VWA1 – von Willebrand factor A domain containing 1, Sus scrofa

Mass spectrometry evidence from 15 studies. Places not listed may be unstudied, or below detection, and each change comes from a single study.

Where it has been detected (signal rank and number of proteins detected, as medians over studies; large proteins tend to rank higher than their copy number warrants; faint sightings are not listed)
  heart — no. 500 of 2400 (1 study)
  lung — no. 810 of 4600 (1 study)
  pancreas — no. 2000 of 6500 (2 studies, 1200 to 2800)
  breast — no. 1200 of 2200 (1 study)
  glomerulus — no. 940 of 1400 (1 study)
  lung lower lobe — no. 1500 of 3200 (1 study)
  longissimus dorsi muscle — no. 2000 of 5100 (1 study)
  lung upper lobe — no. 1600 of 2900 (1 study)
  endometrium — no. 2100 of 5100 (1 study)
  heart left ventricle — no. 2000 of 3500 (1 study)
  skeletal muscle — no. 2000 of 3000 (1 study)
  right atrium — no. 2700 of 5200 (1 study)
  left ventricle — no. 2900 of 5000 (1 study)
  left atrium — no. 3000 of 5200 (1 study)
  right ventricle — no. 2900 of 5000 (1 study)
  lung — no. 3700 of 6100 (1 study)

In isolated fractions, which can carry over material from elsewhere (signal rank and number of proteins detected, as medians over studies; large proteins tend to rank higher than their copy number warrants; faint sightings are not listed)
  small intestine, decellularized extracellular matrix — no. 190 of 730 (1 study)

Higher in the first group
  backfat of Ningxiang barrow pigs; 240 days vs 60 days of age: 1.5x (n=3)
  backfat of Ningxiang barrow pigs; 360 days vs 60 days of age: 1.6x (n=3)
  longissimus dorsi muscle of small-body Lijiang pigs; 6 months vs 0 months old, small-body Lijiang pigs: 1.5x (n=3)